== ydiH (Uncharacterized protein YdiH) in Escherichia coli ==

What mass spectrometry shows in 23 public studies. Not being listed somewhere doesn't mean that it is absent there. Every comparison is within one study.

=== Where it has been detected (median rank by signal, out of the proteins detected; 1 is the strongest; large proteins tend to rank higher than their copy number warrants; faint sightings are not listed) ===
cultured cells | #1100 of 1900 (15 studies, middle half 840 to 1300)
cultured cells (Escherichia coli with Piromyces finnis) | #1100 of 1600 (1 study)

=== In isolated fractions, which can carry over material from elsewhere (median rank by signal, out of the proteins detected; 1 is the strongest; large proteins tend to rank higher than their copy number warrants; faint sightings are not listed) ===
cultured cells, soluble high molecular weight fraction | #300 of 1800 (1 study)

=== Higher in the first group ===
Escherichia coli cells | pta mutant vs wild type | 3.2x (n=3)
Escherichia coli K-12 MG1655 cells grown in MOPS glucose minimal medium | aerobic vs anaerobic growth, wild type | 6x (n=3)
Escherichia coli ATCC 25922 grown to early stationary phase in Mueller-Hinton broth | nitroxoline-resistant mutant M1 vs wild type | 3.5x (n=4)
Escherichia coli ATCC 25922 grown to early stationary phase in Mueller-Hinton broth | nitroxoline-resistant mutant M7 vs wild type | 2.8x (n=4)
Escherichia coli BW25113 cells grown anaerobically in LB with nitrate | tusA deletion vs wild type | 3x (n=3)
Escherichia coli BW25113 cells grown anaerobically in LB with nitrate | mnmA deletion vs wild type | 2.9x (n=3)
Escherichia coli BW25113 cells grown in M9 minimal medium | argR deletion vs wild type, both in glucose plus L-arginine | 2.2x (n=3)
Escherichia coli BW25113 cells grown in Mueller Hinton broth, stationary phase | tolC ybjP double deletion vs wild type, stationary phase | 6x (n=3)

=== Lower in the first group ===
Escherichia coli K-12 MG1655 cultures | lon E240K suppressor vs rnpA49 parent, both at 30 C | 4.2x (n=2)
Escherichia coli K-12 MG1655 cultures | lon E240K suppressor vs rnpA49 parent, both at 40 C | 10x (n=2)
Escherichia coli K-12 MG1655 cultures | 5x rnpA49 amplification vs rnpA49 parent, both at 30 C | 1.4x (n=2)
Escherichia coli ATCC 25922 cells grown in LB to early stationary phase | corramycin (0.125x MIC) vs DMSO | 11x (n=4)
engineered formatotrophic Escherichia coli K4 strains carrying the mevalonate pathway plasmid | K4M* strain vs K4e parental strain, during mevalonate production | 1.9x (n=4)
engineered formatotrophic Escherichia coli K4 strains carrying the mevalonate pathway plasmid | evolved K4Me1 vs K4e parental strain, during mevalonate production | 1.8x (n=4)
Escherichia coli BW25113 cells grown in M9 minimal medium | glucose plus casamino acids vs glucose only, wild type | 1.5x (n=3)

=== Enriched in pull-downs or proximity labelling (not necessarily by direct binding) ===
anti-FLAG pull-downs of peptidisc-reconstituted membrane proteome from Escherichia coli K-12 cells | SecY-SPA pull-down vs control pull-down | quantified only in SecY bait (n=3)
soluble lysate of Escherichia coli on Ni-NTA columns | Resc4 pull-down vs column without bait | quantified only in Resc4 bait (n=2)